Fetuin B (G3NQ97), Gasterosteus aculeatus

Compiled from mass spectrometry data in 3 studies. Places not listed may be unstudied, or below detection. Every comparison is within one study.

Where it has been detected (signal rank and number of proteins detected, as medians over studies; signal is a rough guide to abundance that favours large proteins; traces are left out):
body cavity fluid (Gasterosteus aculeatus with Schistocephalus solidus): #12 of 180 (1 study)
body cavity fluid: #15 of 150 (1 study)
gill: #540 of 1200 (1 study)
liver: #440 of 710 (1 study)